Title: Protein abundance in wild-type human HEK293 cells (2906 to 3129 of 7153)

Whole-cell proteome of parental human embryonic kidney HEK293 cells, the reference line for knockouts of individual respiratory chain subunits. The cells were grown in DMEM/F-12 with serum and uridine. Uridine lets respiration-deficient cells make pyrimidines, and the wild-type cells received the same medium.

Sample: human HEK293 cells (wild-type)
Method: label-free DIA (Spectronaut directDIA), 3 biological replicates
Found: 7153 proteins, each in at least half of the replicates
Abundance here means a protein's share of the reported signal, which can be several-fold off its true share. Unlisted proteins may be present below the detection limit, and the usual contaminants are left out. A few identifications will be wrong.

Sortilin (SORT1) [Q99523] | 37 ppm
Argininosuccinate synthase (ASS1) [P00966] | 37 ppm
CD81 antigen (CD81) [P60033] | 37 ppm
MICAL-like protein 1 (MICALL1) [Q8N3F8] | 37 ppm
Cytosolic iron-sulfur assembly component 2B (CIAO2B) [Q9Y3D0] | 37 ppm
Membrane cofactor protein (CD46) [P15529] | 37 ppm
Poly(A) polymerase alpha (PAPOLA) [P51003] | 37 ppm
TBC1 domain family member 15 (TBC1D15) [Q8TC07] | 37 ppm
Glutathione S-transferase Mu 3 (GSTM3) [P21266] | 37 ppm
5'-nucleotidase domain-containing protein 1 (NT5DC1) [Q5TFE4] | 37 ppm
Sedoheptulokinase (SHPK) [Q9UHJ6] | 37 ppm
General transcription factor 3C polypeptide 2 (GTF3C2) [Q8WUA4] | 37 ppm
Uncharacterized protein C11orf98 (C11orf98) [E9PRG8] | 37 ppm
Glutamyl-tRNA(Gln) amidotransferase subunit B, mitochondrial (GATB) [O75879] | 37 ppm
TOX high mobility group box family member 4 (TOX4) [O94842] | 37 ppm
Small ribosomal subunit protein bS21m (MRPS21) [P82921] | 37 ppm
Chromosome-associated kinesin KIF4A (KIF4A) [O95239] | 37 ppm
Lysophospholipid acyltransferase 5 (LPCAT3) [Q6P1A2] | 37 ppm
Segment polarity protein dishevelled homolog DVL-2 (DVL2) [O14641] | 37 ppm
Golgi-associated PDZ and coiled-coil motif-containing protein (GOPC) [Q9HD26] | 37 ppm
Uncharacterized protein KIAA2013 (KIAA2013) [Q8IYS2] | 37 ppm
Pyridoxine-5'-phosphate oxidase (PNPO) [Q9NVS9] | 37 ppm
Signal peptidase complex catalytic subunit SEC11C (SEC11C) [Q9BY50] | 37 ppm
Dystrobrevin alpha (DTNA) [Q9Y4J8] | 37 ppm
CLIP-associating protein 1 (CLASP1) [Q7Z460] | 37 ppm
Scinderin (SCIN) [Q9Y6U3] | 37 ppm
E3 ubiquitin-protein ligase ARIH1 (ARIH1) [Q9Y4X5] | 37 ppm
LanC-like protein 2 (LANCL2) [Q9NS86] | 37 ppm
N-acetylgalactosaminyltransferase 7 (GALNT7) [Q86SF2] | 37 ppm
SCY1-like protein 2 (SCYL2) [Q6P3W7] | 37 ppm
Cytochrome c oxidase assembly protein COX20, mitochondrial (COX20) [Q5RI15] | 37 ppm
Centromere protein X (CENPX) [A8MT69] | 37 ppm
PDZ and LIM domain protein 7 (PDLIM7) [Q9NR12] | 37 ppm
DnaJ homolog subfamily B member 12 (DNAJB12) [Q9NXW2] | 36 ppm
Cilia- and flagella-associated protein 298 (CFAP298) [P57076] | 36 ppm
Ubiquilin-2 (UBQLN2) [Q9UHD9] | 36 ppm
Ubiquitin-conjugating enzyme E2 A (UBE2A) [P49459] | 36 ppm
Valine--tRNA ligase, mitochondrial (VARS2) [Q5ST30] | 36 ppm
Sterile alpha motif domain-containing protein 1 (SAMD1) [Q6SPF0] | 36 ppm
ERO1-like protein beta (ERO1B) [Q86YB8] | 36 ppm
DNA primase small subunit (PRIM1) [P49642] | 36 ppm
UDP-glucose 6-dehydrogenase (UGDH) [O60701] | 36 ppm
ADP-ribosylation factor-like protein 8A (ARL8A) [Q96BM9] | 36 ppm
COMM domain-containing protein 3 (COMMD3) [Q9UBI1] | 36 ppm
Large ribosomal subunit protein uL2m (MRPL2) [Q5T653] | 36 ppm
Plastin-1 (PLS1) [Q14651] | 36 ppm
UDP-glucose:glycoprotein glucosyltransferase 2 (UGGT2) [Q9NYU1] | 36 ppm
Katanin p60 ATPase-containing subunit A-like 2 (KATNAL2) [Q8IYT4] | 36 ppm, found in 2 of 3
GPI-anchor transamidase (PIGK) [Q92643] | 36 ppm
Ubiquinol-cytochrome c reductase complex assembly factor 6 (UQCC6) [Q69YU5] | 36 ppm
Queuosine 5'-phosphate N-glycosylase/hydrolase (QNG1) [Q5T6V5] | 36 ppm
Endothelin-converting enzyme 1 (ECE1) [P42892] | 36 ppm
Endoribonuclease LACTB2 (LACTB2) [Q53H82] | 36 ppm
DNA-directed RNA polymerase II subunit RPB7 (POLR2G) [P62487] | 36 ppm
Protein VAC14 homolog (VAC14) [Q08AM6] | 36 ppm
Ubiquinone biosynthesis protein COQ9, mitochondrial (COQ9) [O75208] | 36 ppm
Protein transport protein Sec16A (SEC16A) [O15027] | 36 ppm
Gamma-adducin (ADD3) [Q9UEY8] | 36 ppm
Thimet oligopeptidase (THOP1) [P52888] | 36 ppm
Vacuolar protein sorting-associated protein 72 homolog (VPS72) [Q15906] | 36 ppm
Sodium bicarbonate cotransporter 3 (SLC4A7) [Q9Y6M7] | 36 ppm
Kinetochore protein Nuf2 (NUF2) [Q9BZD4] | 36 ppm
Switch-associated protein 70 (SWAP70) [Q9UH65] | 36 ppm
Elongator complex protein 1 (ELP1) [O95163] | 36 ppm
RNA-binding protein 45 (RBM45) [Q8IUH3] | 36 ppm
Protein kinase C alpha type (PRKCA) [P17252] | 36 ppm
Target of EGR1 protein 1 (TOE1) [Q96GM8] | 36 ppm
GTPase KRas (KRAS) [P01116] | 36 ppm
Pre-mRNA-splicing factor 38A (PRPF38A) [Q8NAV1] | 36 ppm
Poliovirus receptor (PVR) [P15151] | 36 ppm
Transmembrane protein 201 (TMEM201) [Q5SNT2] | 36 ppm
RNA-binding protein 27 (RBM27) [Q9P2N5] | 36 ppm
SRSF protein kinase 2 (SRPK2) [P78362] | 36 ppm
rRNA-processing protein FCF1 homolog (FCF1) [Q9Y324] | 36 ppm
ADP-ribosylation factor 5 (ARF5) [P84085] | 36 ppm
Dolichyl pyrophosphate Glc1Man9GlcNAc2 alpha-1,3-glucosyltransferase (ALG8) [Q9BVK2] | 36 ppm
DNA fragmentation factor subunit alpha (DFFA) [O00273] | 36 ppm
Retrotransposon Gag-like protein 8A (RTL8A) [Q9BWD3] | 36 ppm
Phosphatidylinositol 3-kinase catalytic subunit type 3 (PIK3C3) [Q8NEB9] | 36 ppm
RNA polymerase-associated protein LEO1 (LEO1) [Q8WVC0] | 35 ppm
DNA-directed RNA polymerase II subunit RPB11-a (POLR2J/POLR2J2/POLR2J3) [P52435] | 35 ppm
Zinc finger protein ZPR1 (ZPR1) [O75312] | 35 ppm
DnaJ homolog subfamily B member 6 (DNAJB6) [O75190] | 35 ppm
Anion exchange protein 2 (SLC4A2) [P04920] | 35 ppm
Ubiquitin-conjugating enzyme E2 R1 (CDC34) [P49427] | 35 ppm
Leucyl-cystinyl aminopeptidase (LNPEP) [Q9UIQ6] | 35 ppm
ADP-ribosylation factor-like protein 2-binding protein (ARL2BP) [Q9Y2Y0] | 35 ppm
Protein FAM98A (FAM98A) [Q8NCA5] | 35 ppm
NADH dehydrogenase [ubiquinone] 1 beta subcomplex subunit 6 (NDUFB6) [O95139] | 35 ppm
Transcriptional regulator protein Pur-beta (PURB) [Q96QR8] | 35 ppm
AT-rich interactive domain-containing protein 1B (ARID1B) [Q8NFD5] | 35 ppm
Protein canopy homolog 3 (CNPY3) [Q9BT09] | 35 ppm
RecQ-like DNA helicase BLM (BLM) [P54132] | 35 ppm
Syntaxin-12 (STX12) [Q86Y82] | 35 ppm
Stromal membrane-associated protein 1 (SMAP1) [Q8IYB5] | 35 ppm
Zinc finger CCCH domain-containing protein 13 (ZC3H13) [Q5T200] | 35 ppm
Dystonin (DST) [Q03001] | 35 ppm
Coatomer subunit gamma-1 (COPG1) [Q9Y678] | 35 ppm
Polyadenylate-binding protein-interacting protein 2 (PAIP2) [Q9BPZ3] | 35 ppm
Heparan sulfate 2-O-sulfotransferase 1 (HS2ST1) [Q7LGA3] | 35 ppm
Protein Hikeshi (HIKESHI) [Q53FT3] | 35 ppm
Septin-8 (SEPTIN8) [Q92599] | 35 ppm
Ran-binding protein 9 (RANBP9) [Q96S59] | 35 ppm
Protein spinster homolog 1 (SPNS1) [Q9H2V7] | 35 ppm
Forkhead box protein K1 (FOXK1) [P85037] | 35 ppm
Protein Wiz (WIZ) [O95785] | 35 ppm
Zinc finger CCCH domain-containing protein 4 (ZC3H4) [Q9UPT8] | 35 ppm
Vacuolar-sorting protein SNF8 (SNF8) [Q96H20] | 35 ppm
Putative E3 ubiquitin-protein ligase UBR7 (UBR7) [Q8N806] | 35 ppm
Protoporphyrinogen oxidase (PPOX) [P50336] | 35 ppm
RUS family member 1 (RUSF1) [Q96GQ5] | 35 ppm
Importin subunit alpha-5 (KPNA1) [P52294] | 35 ppm
Alpha-1,6-mannosyl-glycoprotein 2-beta-N-acetylglucosaminyltransferase (MGAT2) [Q10469] | 35 ppm
Pre-mRNA-splicing factor ATP-dependent RNA helicase DHX16 (DHX16) [O60231] | 35 ppm
Exocyst complex component 2 (EXOC2) [Q96KP1] | 35 ppm
Vesicle-associated membrane protein 8 (VAMP8) [Q9BV40] | 35 ppm
PCNA-associated factor (PCLAF) [Q15004] | 35 ppm
Striatin-3 (STRN3) [Q13033] | 35 ppm
Rho-associated protein kinase 2 (ROCK2) [O75116] | 35 ppm
Signal transducer and activator of transcription 3 (STAT3) [P40763] | 35 ppm
Large ribosomal subunit protein eL43 (RPL37A) [P61513] | 35 ppm
Dual specificity mitogen-activated protein kinase kinase 4 (MAP2K4) [P45985] | 35 ppm
Exocyst complex component 6 (EXOC6) [Q8TAG9] | 35 ppm
Zinc finger matrin-type protein 2 (ZMAT2) [Q96NC0] | 35 ppm
Serine/threonine-protein phosphatase 6 regulatory subunit 1 (PPP6R1) [Q9UPN7] | 35 ppm
CCR4-NOT transcription complex subunit 10 (CNOT10) [Q9H9A5] | 35 ppm
Chitinase domain-containing protein 1 (CHID1) [Q9BWS9] | 35 ppm
28S rRNA (uridine-N(3))-methyltransferase (SPOUT1) [Q5T280] | 35 ppm
D-aminoacyl-tRNA deacylase 1 (DTD1) [Q8TEA8] | 34 ppm
Transcription initiation factor TFIID subunit 9 (TAF9) [Q16594] | 34 ppm
Amine oxidase [flavin-containing] A (MAOA) [P21397] | 34 ppm
Solute carrier family 2, facilitated glucose transporter member 1 (SLC2A1) [P11166] | 34 ppm
7-methylguanosine phosphate-specific 5'-nucleotidase (NT5C3B) [Q969T7] | 34 ppm
tRNA (uracil-5-)-methyltransferase homolog A (TRMT2A) [Q8IZ69] | 34 ppm
Neurogenic locus notch homolog protein 2 (NOTCH2) [Q04721] | 34 ppm
Protein ELYS (AHCTF1) [Q8WYP5] | 34 ppm
1-phosphatidylinositol 4,5-bisphosphate phosphodiesterase gamma-1 (PLCG1) [P19174] | 34 ppm
Large ribosomal subunit protein uL18m (MRPL18) [Q9H0U6] | 34 ppm
Protein SCAF11 (SCAF11) [Q99590] | 34 ppm
Anaphase-promoting complex subunit 1 (ANAPC1) [Q9H1A4] | 34 ppm
Keratinocyte-associated transmembrane protein 2 (KCT2) [Q8NC54] | 34 ppm
Oxysterol-binding protein-related protein 9 (OSBPL9) [Q96SU4] | 34 ppm
Torsin-1A (TOR1A) [O14656] | 34 ppm
Ras-related protein Rab-12 (RAB12) [Q6IQ22] | 34 ppm
Male-enhanced antigen 1 (MEA1) [Q16626] | 34 ppm
COMM domain-containing protein 2 (COMMD2) [Q86X83] | 34 ppm
Sepiapterin reductase (SPR) [P35270] | 34 ppm
Mitogen-activated protein kinase kinase kinase kinase 4 (MAP4K4) [O95819] | 34 ppm
Leucine-rich repeat and WD repeat-containing protein 1 (LRWD1) [Q9UFC0] | 34 ppm
Protein arginine N-methyltransferase 3 (PRMT3) [O60678] | 34 ppm
Rho-related GTP-binding protein RhoB (RHOB) [P62745] | 34 ppm, found in 2 of 3
Major centromere autoantigen B (CENPB) [P07199] | 34 ppm
Integrin alpha-2 (ITGA2) [P17301] | 34 ppm
Adaptin ear-binding coat-associated protein 1 (NECAP1) [Q8NC96] | 34 ppm
ADP-ribosylation factor GTPase-activating protein 1 (ARFGAP1) [Q8N6T3] | 34 ppm
Beta-glucuronidase (GUSB) [P08236] | 34 ppm
Isoamyl acetate-hydrolyzing esterase 1 homolog (IAH1) [Q2TAA2] | 34 ppm
Neurochondrin (NCDN) [Q9UBB6] | 34 ppm
Mitochondrial carrier homolog 1 (MTCH1) [Q9NZJ7] | 34 ppm
SWI/SNF-related matrix-associated actin-dependent regulator of chromatin subfamily D member 1 (SMARCD1) [Q96GM5] | 34 ppm
Transcription initiation factor IIA subunit 1 (GTF2A1) [P52655] | 34 ppm
Cyclin-dependent kinase 9 (CDK9) [P50750] | 34 ppm
ATP-dependent RNA helicase DDX24 (DDX24) [Q9GZR7] | 34 ppm
Endophilin-B2 (SH3GLB2) [Q9NR46] | 34 ppm
Charged multivesicular body protein 2a (CHMP2A) [O43633] | 34 ppm
BRISC complex subunit Abraxas 2 (ABRAXAS2) [Q15018] | 34 ppm
Zinc finger CCHC domain-containing protein 9 (ZCCHC9) [Q8N567] | 34 ppm
cAMP-dependent protein kinase type II-beta regulatory subunit (PRKAR2B) [P31323] | 34 ppm
Aurora kinase B (AURKB) [Q96GD4] | 34 ppm
E3 ubiquitin-protein ligase RNF185 (RNF185) [Q96GF1] | 34 ppm
Zinc finger MYM-type protein 4 (ZMYM4) [Q5VZL5] | 34 ppm
Multiple coagulation factor deficiency protein 2 (MCFD2) [Q8NI22] | 34 ppm
WD repeat-containing protein 70 (WDR70) [Q9NW82] | 34 ppm
ATPase family gene 2 protein homolog A (AFG2A) [Q8NB90] | 34 ppm
Guanine nucleotide exchange factor MSS4 (RABIF) [P47224] | 34 ppm
BTB/POZ domain-containing protein KCTD15 (KCTD15) [Q96SI1] | 34 ppm
Adapter molecule crk (CRK) [P46108] | 34 ppm
G2/mitotic-specific cyclin-B1 (CCNB1) [P14635] | 34 ppm
Polycomb protein SUZ12 (SUZ12) [Q15022] | 34 ppm
Ribonuclease H2 subunit A (RNASEH2A) [O75792] | 34 ppm
Phosphorylated adapter RNA export protein (PHAX) [Q9H814] | 34 ppm
Phosphomevalonate kinase (PMVK) [Q15126] | 34 ppm
Lysosomal thioesterase PPT2 (PPT2) [Q9UMR5] | 34 ppm
Stromal membrane-associated protein 2 (SMAP2) [Q8WU79] | 34 ppm
STARD3 N-terminal-like protein (STARD3NL) [O95772] | 33 ppm
GPI-anchor transamidase component PIGT (PIGT) [Q969N2] | 33 ppm
Guanine nucleotide-binding protein G(i) subunit alpha-2 (GNAI2) [P04899] | 33 ppm
Multidrug resistance-associated protein 1 (ABCC1) [P33527] | 33 ppm
Kinesin-like protein KIF1C (KIF1C) [O43896] | 33 ppm
Palladin (PALLD) [Q8WX93] | 33 ppm
Ataxin-2 (ATXN2) [Q99700] | 33 ppm
Putative RNA-binding protein 15B (RBM15B) [Q8NDT2] | 33 ppm
Tapasin (TAPBP) [O15533] | 33 ppm
Transcription initiation factor IIA subunit 2 (GTF2A2) [P52657] | 33 ppm
DNA-directed RNA polymerase III subunit RPC1 (POLR3A) [O14802] | 33 ppm
Lysine-specific histone demethylase 1A (KDM1A) [O60341] | 33 ppm
E3 ubiquitin-protein ligase MARCHF5 (MARCHF5) [Q9NX47] | 33 ppm
UDP-N-acetylhexosamine pyrophosphorylase-like protein 1 (UAP1L1) [Q3KQV9] | 33 ppm
Ribonucleases P/MRP protein subunit POP1 (POP1) [Q99575] | 33 ppm
Coiled-coil domain-containing protein 97 (CCDC97) [Q96F63] | 33 ppm
Protein UXT (UXT) [Q9UBK9] | 33 ppm
Proprotein convertase subtilisin/kexin type 5 (PCSK5) [Q92824] | 33 ppm, found in 2 of 3
CDKN2AIP N-terminal-like protein (CDKN2AIPNL) [Q96HQ2] | 33 ppm
Ribosome biogenesis protein NSA2 homolog (NSA2) [O95478] | 33 ppm
Serine/threonine-protein kinase mTOR (MTOR) [P42345] | 33 ppm
Dehydrogenase/reductase SDR family member 6 (BDH2) [Q9BUT1] | 33 ppm
PHD finger protein 10 (PHF10) [Q8WUB8] | 33 ppm
Ubiquitin carboxyl-terminal hydrolase 36 (USP36) [Q9P275] | 33 ppm
Annexin A1 (ANXA1) [P04083] | 33 ppm
DNA-directed RNA polymerase III subunit RPC6 (POLR3F) [Q9H1D9] | 33 ppm
PCI domain-containing protein 2 (PCID2) [Q5JVF3] | 33 ppm
Serine/threonine-protein phosphatase 4 regulatory subunit 3A (PPP4R3A) [Q6IN85] | 33 ppm
Mitochondrial chaperone BCS1 (BCS1L) [Q9Y276] | 33 ppm
Galactose mutarotase (GALM) [Q96C23] | 33 ppm
FAD-dependent oxidoreductase domain-containing protein 1 (FOXRED1) [Q96CU9] | 33 ppm
Protein Mis18-alpha (MIS18A) [Q9NYP9] | 33 ppm
Ras-related protein Rab-13 (RAB13) [P51153] | 33 ppm
SWI/SNF-related matrix-associated actin-dependent regulator of chromatin subfamily D member 3 (SMARCD3) [Q6STE5] | 33 ppm
Translocator protein (TSPO) [P30536] | 33 ppm
Legumain (LGMN) [Q99538] | 33 ppm
CDKN2A-interacting protein (CDKN2AIP) [Q9NXV6] | 33 ppm
THUMP domain-containing protein 1 (THUMPD1) [Q9NXG2] | 33 ppm
Myosin light chain 6B (MYL6B) [P14649] | 33 ppm
Fumarylacetoacetase (FAH) [P16930] | 33 ppm